# Drosophila melanogaster CG1354 – Obg-like ATPase 1 [Q8SWU7]

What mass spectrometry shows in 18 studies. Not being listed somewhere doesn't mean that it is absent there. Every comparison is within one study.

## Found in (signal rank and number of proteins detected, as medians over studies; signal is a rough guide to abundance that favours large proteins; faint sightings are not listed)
• preblastoderm embryo extract  no. 190 of 2500 (1 study)
• prepupa  no. 400 of 6900 (1 study)
• testis  no. 550 of 5700 (1 study)
• S2R+ cells  no. 560 of 4200 (1 study)
• whole body  no. 600 of 4900 (2 studies, 540 to 680)
• larva  no. 660 of 5100 (2 studies, 630 to 690)
• embryo  no. 420 of 1600 (1 study)
• midgut  no. 570 of 2400 (1 study)
• S2 cells (Drosophila melanogaster with Cricket paralysis virus)  no. 440 of 1400 (1 study)
• head  no. 890 of 5300 (3 studies, 440 to 1000)
• S2 cells  no. 450 of 1400 (1 study)
• flight muscle  no. 580 of 2200 (1 study)
• male accessory gland  no. 980 of 1500 (1 study)

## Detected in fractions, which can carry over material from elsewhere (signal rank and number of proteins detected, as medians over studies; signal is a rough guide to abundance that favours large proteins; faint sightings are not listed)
• L2-4 cells, cytoplasm  no. 240 of 3300 (1 study)
• L2-4 cells, membranes  no. 420 of 3900 (1 study)
• L2-4 cells, soluble nuclear extract  no. 520 of 3800 (1 study)
• L2-4 cells, chromatin  no. 550 of 3400 (1 study)
• Kc167 cells, nucleus  no. 1100 of 3600 (1 study)

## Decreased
• POLγ exonuclease-deficient mtDNA mutator vs tamas wild-type control — fat body of third instar Drosophila melanogaster larvae — 1.6× (n=4)

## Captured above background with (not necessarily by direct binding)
• Golgi Mgat2-TurboID vs cytosolic V5-TurboID labeling — NeutrAvidin pull-downs of biotinylated proteins from fat body of Drosophila melanogaster larvae 0 h after wing imaginal disc ablation — 5.2× (n=3)
• ER BirA*G3-ER vs cytosolic V5-TurboID labeling — NeutrAvidin pull-downs of biotinylated proteins from fat body of Drosophila melanogaster larvae 0 h after wing imaginal disc ablation — 8.6× (n=3)
• Cmb:GFP with GFP nanobody-TurboID vs flies without Cmb:GFP — streptavidin pull-downs from testes lysates of Drosophila expressing GFP nanobody-TurboID — quantified only in Cmb:GFP (n=3)